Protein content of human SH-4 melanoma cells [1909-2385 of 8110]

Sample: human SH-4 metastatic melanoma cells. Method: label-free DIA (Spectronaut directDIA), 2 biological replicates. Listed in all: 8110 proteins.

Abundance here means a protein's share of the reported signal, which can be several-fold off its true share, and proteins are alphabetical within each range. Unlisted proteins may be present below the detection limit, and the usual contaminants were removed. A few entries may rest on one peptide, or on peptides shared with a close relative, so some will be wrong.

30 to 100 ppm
* AAAS Aladin
* AARSD1 Alanyl-tRNA editing protein Aarsd1
* ABCF3 ATP-binding cassette sub-family F member 3
* ABRACL Costars family protein ABRACL
* ACAA2 3-ketoacyl-CoA thiolase, mitochondrial
* ACAP2 Arf-GAP with coiled-coil, ANK repeat and PH domain-containing protein 2
* ACO1 Cytoplasmic aconitate hydratase
* ACY1 Aminoacylase-1
* ACYP1 Acylphosphatase-1
* ADD3 Gamma-adducin
* ADISSP Adipose-secreted signaling protein
* AGFG1 Arf-GAP domain and FG repeat-containing protein 1
* AGTRAP Type-1 angiotensin II receptor-associated protein
* AHCYL1 S-adenosylhomocysteine hydrolase-like protein 1
* AKT3 RAC-gamma serine/threonine-protein kinase
* ALDH16A1 Aldehyde dehydrogenase family 16 member A1
* ALDH4A1 Delta-1-pyrroline-5-carboxylate dehydrogenase, mitochondrial
* AMDHD2 N-acetylglucosamine-6-phosphate deacetylase
* AMPD2 AMP deaminase 2
* AP1S2 AP-1 complex subunit sigma-2
* AP3M1 AP-3 complex subunit mu-1
* APOBEC3B DNA dC->dU-editing enzyme APOBEC-3B
* APOBEC3C DNA dC->dU-editing enzyme APOBEC-3C
* ARL1 ADP-ribosylation factor-like protein 1
* ARL2 ADP-ribosylation factor-like protein 2
* ARL3 ADP-ribosylation factor-like protein 3
* ARL6IP1 ADP-ribosylation factor-like protein 6-interacting protein 1
* ARL6IP4 ADP-ribosylation factor-like protein 6-interacting protein 4
* ARL8B ADP-ribosylation factor-like protein 8B
* ASB6 Ankyrin repeat and SOCS box protein 6
* ATAD1 Outer mitochondrial transmembrane helix translocase
* ATP5F1E/ATP5F1EP2 ATP synthase F(1) complex subunit epsilon, mitochondrial
* ATP6V1D V-type proton ATPase subunit D
* ATPAF1 ATP synthase mitochondrial F1 complex assembly factor 1
* ATXN2L Ataxin-2-like protein
* BAX Apoptosis regulator BAX
* BCAS2 Pre-mRNA-splicing factor SPF27
* BCAT2 Branched-chain-amino-acid aminotransferase, mitochondrial
* BCS1L Mitochondrial chaperone BCS1
* BLM RecQ-like DNA helicase BLM
* BLNK B-cell linker protein
* BPNT1 3'(2'),5'-bisphosphate nucleotidase 1
* BRD4 Bromodomain-containing protein 4
* BRIX1 Ribosome biogenesis protein BRX1 homolog
* BROX BRO1 domain-containing protein BROX
* BTF3L4 Transcription factor BTF3 homolog 4
* BUD31 Protein BUD31 homolog
* C8orf82 UPF0598 protein C8orf82
* CASP3 Caspase-3
* CBX1 Chromobox protein homolog 1
* CBX5 Chromobox protein homolog 5
* CCDC12 Coiled-coil domain-containing protein 12
* CCDC43 Coiled-coil domain-containing protein 43
* CD2BP2 CD2 antigen cytoplasmic tail-binding protein 2
* CD59 CD59 glycoprotein
* CD99 CD99 antigen
* CDC5L Cell division cycle 5-like protein
* CDK11A Cyclin-dependent kinase 11A
* CFAP20 Cilia- and flagella-associated protein 20
* CHID1 Chitinase domain-containing protein 1
* CHLSN Protein cholesin
* CHORDC1 Cysteine and histidine-rich domain-containing protein 1
* CHP1 Calcineurin B homologous protein 1
* CISD2 CDGSH iron-sulfur domain-containing protein 2
* CLASP2 CLIP-associating protein 2
* CLIP1 CAP-Gly domain-containing linker protein 1
* CLPX ATP-dependent clpX-like chaperone, mitochondrial
* CMAS N-acylneuraminate cytidylyltransferase
* CMC1 COX assembly mitochondrial protein homolog
* CNN3 Calponin-3
* CNOT1 CCR4-NOT transcription complex subunit 1
* COPS2 COP9 signalosome complex subunit 2
* COPS7B COP9 signalosome complex subunit 7b
* COX7A2L Cytochrome c oxidase subunit 7A2-like, mitochondrial
* CPSF4 Cleavage and polyadenylation specificity factor subunit 4
* CRK Adapter molecule crk
* CRMP1 Dihydropyrimidinase-related protein 1
* CSNK1A1 Casein kinase I isoform alpha
* CSPG4 Chondroitin sulfate proteoglycan 4
* CSTF1 Cleavage stimulation factor subunit 1
* CTBP2 C-terminal-binding protein 2
* CTDSPL2 CTD small phosphatase-like protein 2
* CTPS2 CTP synthase 2
* CUL1 Cullin-1
* CUL2 Cullin-2
* CUX1 Homeobox protein cut-like 1
* DBR1 Lariat debranching enzyme
* DCXR L-xylulose reductase
* DDAH2 Putative hydrolase DDAH2
* DDX23 Probable ATP-dependent RNA helicase DDX23
* DDX47 Probable ATP-dependent RNA helicase DDX47
* DENR Density-regulated protein
* DHCR24 Delta(24)-sterol reductase
* DHRS4 Dehydrogenase/reductase SDR family member 4
* DHX8 ATP-dependent RNA helicase DHX8
* DIABLO Diablo IAP-binding mitochondrial protein
* DIP2B Disco-interacting protein 2 homolog B
* DIS3L2 DIS3-like exonuclease 2
* DNAAF5 Dynein axonemal assembly factor 5
* DNTTIP2 Deoxynucleotidyltransferase terminal-interacting protein 2
* DOCK9 Dedicator of cytokinesis protein 9
* DPYSL3 Dihydropyrimidinase-related protein 3
* DRAP1 Dr1-associated corepressor
* DYNC1LI1 Cytoplasmic dynein 1 light intermediate chain 1
* EDC4 Enhancer of mRNA-decapping protein 4
* EHHADH Peroxisomal bifunctional enzyme
* EIF2B2 Translation initiation factor eIF2B subunit beta
* EIF2B4 Translation initiation factor eIF2B subunit delta
* EIF2D Eukaryotic translation initiation factor 2D
* ELAC2 Zinc phosphodiesterase ELAC protein 2
* ELOVL5 Very long chain fatty acid elongase 5
* EMC2 ER membrane protein complex subunit 2
* EMG1 Ribosomal RNA small subunit methyltransferase NEP1
* EML4 Echinoderm microtubule-associated protein-like 4
* ENDOD1 Endonuclease domain-containing 1 protein
* EPS15L1 Epidermal growth factor receptor substrate 15-like 1
* ERBIN Erbin
* ERGIC1 Endoplasmic reticulum-Golgi intermediate compartment protein 1
* ERLIN1 Erlin-1
* EXOC4 Exocyst complex component 4
* EXOSC3 Exosome complex component RRP40
* EXOSC4 Exosome complex component RRP41
* EXOSC6 Exosome complex component MTR3
* EXOSC7 Exosome complex component RRP42
* FAHD1 Oxaloacetate tautomerase FAHD1, mitochondrial
* FAM210B Protein FAM210B, mitochondrial
* FAM91A1 Protein FAM91A1
* FARP2 FERM, ARHGEF and pleckstrin domain-containing protein 2
* FBXO7 F-box only protein 7
* FKBP8 Peptidyl-prolyl cis-trans isomerase FKBP8
* FMNL2 Formin-like protein 2
* FOXK1 Forkhead box protein K1
* FOXM1 Forkhead box protein M1
* GABARAPL2 Gamma-aminobutyric acid receptor-associated protein-like 2
* GALM Galactose mutarotase
* GATAD2A Transcriptional repressor p66-alpha
* GATD1 Glutamine amidotransferase-like class 1 domain-containing protein 1
* GBF1 Golgi-specific brefeldin A-resistance guanine nucleotide exchange factor 1
* GCLC Glutamate--cysteine ligase catalytic subunit
* GCSH Glycine cleavage system H protein, mitochondrial
* GEMIN5 Gem-associated protein 5
* GIT1 ARF GTPase-activating protein GIT1
* GLG1 Golgi apparatus protein 1
* GLRX5 Glutaredoxin-related protein 5, mitochondrial
* GMFG Glia maturation factor gamma
* GMPPA Mannose-1-phosphate guanylyltransferase regulatory subunit alpha
* GMPPB Mannose-1-phosphate guanylyltransferase catalytic subunit beta
* GNG7 Guanine nucleotide-binding protein G(I)/G(S)/G(O) subunit gamma-7
* GOT1L1 Putative aspartate aminotransferase, cytoplasmic 2
* GPAA1 GPI-anchor transamidase component GPAA1
* GPKOW G-patch domain and KOW motifs-containing protein
* GPX8 Probable glutathione peroxidase 8
* GRB2 Growth factor receptor-bound protein 2
* GRWD1 Glutamate-rich WD repeat-containing protein 1
* GTF2F1 General transcription factor IIF subunit 1
* GTF3C5 General transcription factor 3C polypeptide 5
* GTPBP1 GTP-binding protein 1
* GUSB Beta-glucuronidase
* GYG1 Glycogenin-1
* HARS2 Histidine--tRNA ligase, mitochondrial
* HCFC1 Host cell factor 1
* HEXIM1 Protein HEXIM1
* HMBS Porphobilinogen deaminase
* HMGCL Hydroxymethylglutaryl-CoA lyase, mitochondrial
* HMGN2 Non-histone chromosomal protein HMG-17
* HMOX2 Heme oxygenase 2
* HSD17B7 3-keto-steroid reductase/17-beta-hydroxysteroid dehydrogenase 7
* HSDL1 Inactive hydroxysteroid dehydrogenase-like protein 1
* HSPBP1 Hsp70-binding protein 1
* HTRA2 Serine protease HTRA2, mitochondrial
* IK Protein Red
* ILK Scaffold protein ILK
* IMP3 U3 small nucleolar ribonucleoprotein protein IMP3
* INPPL1 Phosphatidylinositol 3,4,5-trisphosphate 5-phosphatase 2
* IRGQ Immunity-related GTPase family Q protein
* ISCU Iron-sulfur cluster assembly enzyme ISCU
* ISOC1 Isochorismatase domain-containing protein 1
* ISOC2 Isochorismatase domain-containing protein 2
* IST1 IST1 homolog
* ITPK1 Inositol-tetrakisphosphate 1-kinase
* ITPR2 Inositol 1,4,5-trisphosphate-gated calcium channel ITPR2
* KDM1B Lysine-specific histone demethylase 2
* KHNYN Protein KHNYN
* KIF1B Kinesin-like protein KIF1B
* KIF1C Kinesin-like protein KIF1C
* KIF2A Kinesin-like protein KIF2A
* KLC2 Kinesin light chain 2
* KLC4 Kinesin light chain 4
* KPNA4 Importin subunit alpha-3
* L1CAM Neural cell adhesion molecule L1
* LAMTOR3 Ragulator complex protein LAMTOR3
* LARP7 La-related protein 7
* LIN7C Protein lin-7 homolog C
* LNPEP Leucyl-cystinyl aminopeptidase
* LNPK Endoplasmic reticulum junction formation protein lunapark
* LSM14A Protein LSM14 homolog A
* LSM5 U6 snRNA-associated Sm-like protein LSm5
* LSM6 U6 snRNA-associated Sm-like protein LSm6
* MACROH2A2 Core histone macro-H2A.2
* MAGT1 Dolichyl-diphosphooligosaccharide--protein glycosyltransferase subunit MAGT1
* MAIP1 m-AAA protease-interacting protein 1, mitochondrial
* MAK16 Protein MAK16 homolog
* MANSC4 MANSC domain-containing protein 4
* MAP1S Microtubule-associated protein 1S
* MAP2K3 Dual specificity mitogen-activated protein kinase kinase 3
* MAPK3 Mitogen-activated protein kinase 3
* MCAT Malonyl-CoA-acyl carrier protein transacylase, mitochondrial
* MEMO1 Protein MEMO1
* METTL3 N(6)-adenosine-methyltransferase catalytic subunit METTL3
* MGAT1 Alpha-1,3-mannosyl-glycoprotein 2-beta-N-acetylglucosaminyltransferase
* MGME1 Mitochondrial genome maintenance exonuclease 1
* MICAL3 [F-actin]-monooxygenase MICAL3
* MIEF1 Mitochondrial ribosome and complex I assembly factor AltMIEF1
* MOSPD2 Motile sperm domain-containing protein 2
* MRE11 Double-strand break repair protein MRE11
* MRI1 Methylthioribose-1-phosphate isomerase
* MRPL1 Large ribosomal subunit protein uL1m
* MRPL20 Large ribosomal subunit protein bL20m
* MRPL28 Large ribosomal subunit protein bL28m
* MRPL44 Large ribosomal subunit protein mL44
* MRPL46 Large ribosomal subunit protein mL46
* MRPL50 Large ribosomal subunit protein mL50
* MRPL55 Large ribosomal subunit protein mL55
* MRPL9 Large ribosomal subunit protein bL9m
* MRPS15 Small ribosomal subunit protein uS15m
* MRPS16 Small ribosomal subunit protein bS16m
* MRPS21 Small ribosomal subunit protein bS21m
* MSH2 DNA mismatch repair protein Msh2
* MT-CYB Cytochrome b
* MT-ND6 NADH-ubiquinone oxidoreductase chain 6
* MTCH1 Mitochondrial carrier homolog 1
* MTMR6 Phosphatidylinositol-3,5-bisphosphate 3-phosphatase MTMR6
* MTSS1 Protein MTSS 1
* MYCBP c-Myc-binding protein
* MYO5A Unconventional myosin-Va
* NAA10 N-alpha-acetyltransferase 10
* NAGLU Alpha-N-acetylglucosaminidase
* NAPG Gamma-soluble NSF attachment protein
* NARS2 Asparaginyl-tRNA synthetase
* NAT10 RNA cytidine acetyltransferase
* NCAPD2 Condensin complex subunit 1
* NCAPG Condensin complex subunit 3
* NCBP2 Nuclear cap-binding protein subunit 2
* NCEH1 Neutral cholesterol ester hydrolase 1
* NCK1 SH2/SH3 adapter protein NCK1
* NDRG3 Protein NDRG3
* NDUFA10 NADH dehydrogenase [ubiquinone] 1 alpha subcomplex subunit 10, mitochondrial
* NDUFA11 NADH dehydrogenase [ubiquinone] 1 alpha subcomplex subunit 11
* NDUFA3 NADH dehydrogenase [ubiquinone] 1 alpha subcomplex subunit 3
* NDUFA7 NADH dehydrogenase [ubiquinone] 1 alpha subcomplex subunit 7
* NDUFAF3 NADH dehydrogenase [ubiquinone] 1 alpha subcomplex assembly factor 3
* NDUFB7 NADH dehydrogenase [ubiquinone] 1 beta subcomplex subunit 7
* NDUFC2 NADH dehydrogenase [ubiquinone] 1 subunit C2
* NDUFS4 NADH dehydrogenase [ubiquinone] iron-sulfur protein 4, mitochondrial
* NDUFS6 NADH dehydrogenase [ubiquinone] iron-sulfur protein 6, mitochondrial
* NEK7 Serine/threonine-protein kinase Nek7
* NELFE Negative elongation factor E
* NF1 Neurofibromin
* NFS1 Cysteine desulfurase
* NIBAN2 Protein Niban 2
* NIFK MKI67 FHA domain-interacting nucleolar phosphoprotein
* NLN Neurolysin, mitochondrial
* NOL11 Nucleolar protein 11
* NOL6 Nucleolar protein 6
* NOL9 Polynucleotide 5'-hydroxyl-kinase NOL9
* NOLC1 Nucleolar and coiled-body phosphoprotein 1
* NOP16 Nucleolar protein 16
* NRDC Nardilysin
* NSA2 Ribosome biogenesis protein NSA2 homolog
* NUP107 Nuclear pore complex protein Nup107
* NUP153 Nuclear pore complex protein Nup153
* NUP160 Nuclear pore complex protein Nup160
* NUP214 Nuclear pore complex protein Nup214
* NUP35 Nucleoporin NUP35
* NUP37 Nucleoporin Nup37
* NUP54 Nucleoporin p54
* NUP62 Nuclear pore glycoprotein p62
* NUP88 Nuclear pore complex protein Nup88
* NVL Nuclear valosin-containing protein-like
* NXF1 Nuclear RNA export factor 1
* OGFR Opioid growth factor receptor
* OGT UDP-N-acetylglucosamine--peptide N-acetylglucosaminyltransferase 110 kDa subunit
* OPA1 Dynamin-like GTPase OPA1, mitochondrial
* OSTF1 Osteoclast-stimulating factor 1
* OTUD6B Deubiquitinase OTUD6B
* OVCA2 Esterase OVCA2
* OXA1L Mitochondrial inner membrane protein OXA1L
* PAPSS1 Bifunctional 3'-phosphoadenosine 5'-phosphosulfate synthase 1
* PCNX3 Pecanex-like protein 3
* PCYOX1 Prenylcysteine oxidase 1
* PCYT1A Choline-phosphate cytidylyltransferase A
* PDE4D 3',5'-cyclic-AMP phosphodiesterase 4D
* PDIA5 Protein disulfide-isomerase A5
* PDLIM5 PDZ and LIM domain protein 5
* PDLIM7 PDZ and LIM domain protein 7
* PDS5B Sister chromatid cohesion protein PDS5 homolog B
* PDXK Pyridoxal kinase
* PDXP Chronophin
* PES1 Pescadillo homolog
* PFDN5 Prefoldin subunit 5
* PI4KA Phosphatidylinositol 4-kinase alpha
* PICALM Phosphatidylinositol-binding clathrin assembly protein
* PITPNB Phosphatidylinositol transfer protein beta isoform
* PKIG cAMP-dependent protein kinase inhibitor gamma
* PLAA Phospholipase A-2-activating protein
* PLIN2 Perilipin-2
* PLOD1 Procollagen-lysine,2-oxoglutarate 5-dioxygenase 1
* PNP Purine nucleoside phosphorylase
* POLDIP3 Polymerase delta-interacting protein 3
* POLE3 DNA polymerase epsilon subunit 3
* POLR1A DNA-directed RNA polymerase I subunit RPA1
* POLR2B DNA-directed RNA polymerase II subunit RPB2
* PPIG Peptidyl-prolyl cis-trans isomerase G
* PPME1 Protein phosphatase methylesterase 1
* PPP1R18 Phostensin
* PPP4C Serine/threonine-protein phosphatase 4 catalytic subunit
* PRAF2 PRA1 family protein 2
* PREB Guanine nucleotide-exchange factor SEC12
* PRKRA Interferon-inducible double-stranded RNA-dependent protein kinase activator A
* PRPF31 U4/U6 small nuclear ribonucleoprotein Prp31
* PRPS1 Ribose-phosphate pyrophosphokinase 1
* PRPSAP1 Phosphoribosyl pyrophosphate synthase-associated protein 1
* PRPSAP2 Phosphoribosyl pyrophosphate synthase-associated protein 2
* PRRC2B Protein PRRC2B
* PSMB11 Proteasome subunit beta type-11
* PSME4 Proteasome activator complex subunit 4
* PSPH Phosphoserine phosphatase
* PTRHD1 Putative peptidyl-tRNA hydrolase PTRHD1
* PURA Transcriptional activator protein Pur-alpha
* PUS1 Pseudouridylate synthase 1 homolog
* Q6ZSR9 Uncharacterized protein FLJ45252
* RAB11A Ras-related protein Rab-11A
* RAB27A Ras-related protein Rab-27A
* RAB3A Ras-related protein Rab-3A
* RAB9A Ras-related protein Rab-9A
* RAD50 DNA repair protein RAD50
* RAD51 DNA repair protein RAD51 homolog 1
* RBM25 RNA-binding protein 25
* RBM4 RNA-binding protein 4
* RCL1 RNA 3'-terminal phosphate cyclase-like protein
* REEP5 Receptor expression-enhancing protein 5
* RELA Transcription factor p65
* REXO2 Oligoribonuclease, mitochondrial
* RFC3 Replication factor C subunit 3
* RFC5 Replication factor C subunit 5
* RGPD5 RANBP2-like and GRIP domain-containing protein 5/6
* RHOG Rho-related GTP-binding protein RhoG
* RLBP1 Retinaldehyde-binding protein 1
* RMDN1 Regulator of microtubule dynamics protein 1
* RNF20 E3 ubiquitin-protein ligase BRE1A
* RPRD1A Regulation of nuclear pre-mRNA domain-containing protein 1A
* RPS29 Small ribosomal subunit protein uS14
* RRP15 RRP15-like protein
* RRP1B Ribosomal RNA processing protein 1 homolog B
* RRP9 U3 small nucleolar RNA-interacting protein 2
* RSU1 Ras suppressor protein 1
* RTCA RNA 3'-terminal phosphate cyclase
* RUFY1 RUN and FYVE domain-containing protein 1
* SAMHD1 Deoxynucleoside triphosphate triphosphohydrolase SAMHD1
* SAR1B Small COPII coat GTPase SAR1B
* SARS2 Serine--tRNA ligase, mitochondrial
* SART1 U4/U6.U5 tri-snRNP-associated protein 1
* SASH1 SAM and SH3 domain-containing protein 1
* SCAMP4 Secretory carrier-associated membrane protein 4
* SCARB1 Scavenger receptor class B member 1
* SDAD1 Protein SDA1 homolog
* SDF4 45 kDa calcium-binding protein
* SEC14L1 SEC14-like protein 1
* SEC23B Protein transport protein Sec23B
* SEC23IP SEC23-interacting protein
* SERF2 Small EDRK-rich factor 2
* SERPINA3 Alpha-1-antichymotrypsin
* SH3GLB1 Endophilin-B1
* SIRPA Tyrosine-protein phosphatase non-receptor type substrate 1
* SKIC2 Superkiller complex protein 2
* SKIC3 Superkiller complex protein 3
* SLC16A1 Monocarboxylate transporter 1
* SLC25A12 Electrogenic aspartate/glutamate antiporter SLC25A12, mitochondrial
* SLC25A24 Mitochondrial adenyl nucleotide antiporter SLC25A24
* SLC43A3 Equilibrative nucleobase transporter 1
* SLIRP SRA stem-loop-interacting RNA-binding protein, mitochondrial
* SMARCC1 SWI/SNF complex subunit SMARCC1
* SMARCE1 SWI/SNF-related matrix-associated actin-dependent regulator of chromatin subfamily E member 1
* SMC4 Structural maintenance of chromosomes protein 4
* SMNDC1 Survival of motor neuron-related-splicing factor 30
* SNAP23 Synaptosomal-associated protein 23
* SNRNP40 U5 small nuclear ribonucleoprotein 40 kDa protein
* SNW1 SNW domain-containing protein 1
* SNX17 Sorting nexin-17
* SNX18 Sorting nexin-18
* SNX6 Sorting nexin-6
* SPG21 Maspardin
* SPRYD4 SPRY domain-containing protein 4
* SRPK1 SRSF protein kinase 1
* ST3GAL4 CMP-N-acetylneuraminate-beta-galactosamide-alpha-2,3-sialyltransferase 4
* STAM Signal transducing adapter molecule 1
* STAM2 Signal transducing adapter molecule 2
* STAT3 Signal transducer and activator of transcription 3
* STK4 Serine/threonine-protein kinase 4
* STRN Striatin
* STUB1 E3 ubiquitin-protein ligase CHIP
* STX3 Syntaxin-3
* SUMF2 Inactive C-alpha-formylglycine-generating enzyme 2
* SUMO2 Small ubiquitin-related modifier 2
* SUPT5H Transcription elongation factor SPT5
* SUPV3L1 ATP-dependent RNA helicase SUPV3L1, mitochondrial
* SURF6 Surfeit locus protein 6
* SWAP70 Switch-associated protein 70
* TACC1 Transforming acidic coiled-coil-containing protein 1
* TAOK3 Serine/threonine-protein kinase TAO3
* TBL3 Transducin beta-like protein 3
* TBRG4 FAST kinase domain-containing protein 4
* TCIRG1 V-type proton ATPase 116 kDa subunit a 3
* TECR Very-long-chain enoyl-CoA reductase
* TEX264 Testis-expressed protein 264
* TGOLN2 Trans-Golgi network integral membrane protein 2
* THEM4 Acyl-coenzyme A thioesterase THEM4
* THOC2 THO complex subunit 2
* THOC3 THO complex subunit 3
* TIMM23 Mitochondrial import inner membrane translocase subunit Tim23
* TIMM8A Mitochondrial import inner membrane translocase subunit Tim8 A
* TK1 Thymidine kinase, cytosolic
* TMCO1 Calcium load-activated calcium channel
* TMED4 Transmembrane emp24 domain-containing protein 4
* TMED7 Transmembrane emp24 domain-containing protein 7
* TMEM123 Porimin
* TMEM126A Transmembrane protein 126A
* TMEM263 Transmembrane protein 263
* TMEM70 Transmembrane protein 70, mitochondrial
* TMEM97 Sigma intracellular receptor 2
* TMOD2 Tropomodulin-2
* TMSB15A/TMSB15B Thymosin beta-15A
* TMX3 Protein disulfide-isomerase TMX3
* TOMM7 Mitochondrial import receptor subunit TOM7 homolog
* TOP2B DNA topoisomerase 2-beta
* TP53BP1 TP53-binding protein 1
* TPMT Thiopurine S-methyltransferase
* TRAPPC11 Trafficking protein particle complex subunit 11
* TRIP13 Pachytene checkpoint protein 2 homolog
* TRIR Telomerase RNA component interacting RNase
* TSC22D4 TSC22 domain family protein 4
* TSPYL4 Testis-specific Y-encoded-like protein 4
* TTC1 Tetratricopeptide repeat protein 1
* TUBA1C Tubulin alpha-1C chain
* TWF1 Twinfilin-1
* U2SURP U2 snRNP-associated SURP motif-containing protein
* UBA5 Ubiquitin-like modifier-activating enzyme 5
* UBA6 Ubiquitin-like modifier-activating enzyme 6
* UBE2H Ubiquitin-conjugating enzyme E2 H
* UBE3A Ubiquitin-protein ligase E3A
* UBL4A Ubiquitin-like protein 4A
* UBL5 Ubiquitin-like protein 5
* UBQLN1 Ubiquilin-1
* UCK1 Uridine-cytidine kinase 1
* UCK2 Uridine-cytidine kinase 2
* UPP1 Uridine phosphorylase 1
* USP7 Ubiquitin carboxyl-terminal hydrolase 7
* UTP14A U3 small nucleolar RNA-associated protein 14 homolog A
* UTP15 U3 small nucleolar RNA-associated protein 15 homolog
* UTP18 U3 small nucleolar RNA-associated protein 18 homolog
* VKORC1 Vitamin K epoxide reductase complex subunit 1
* VPS28 Vacuolar protein sorting-associated protein 28 homolog
* VPS53 Vacuolar protein sorting-associated protein 53 homolog
* VTA1 Vacuolar protein sorting-associated protein VTA1 homolog
* WBP11 WW domain-binding protein 11
* WDR36 WD repeat-containing protein 36
* WDR43 WD repeat-containing protein 43
* WDR5 WD repeat-containing protein 5
* WDR75 WD repeat-containing protein 75
* WDR82 WD repeat-containing protein 82
* XPO7 Exportin-7
* XRCC1 DNA repair protein XRCC1
* YTHDF2 YTH domain-containing family protein 2
* ZC3H13 Zinc finger CCCH domain-containing protein 13
* ZMPSTE24 CAAX prenyl protease 1 homolog
* ZNF326 DBIRD complex subunit ZNF326
* ZPR1 Zinc finger protein ZPR1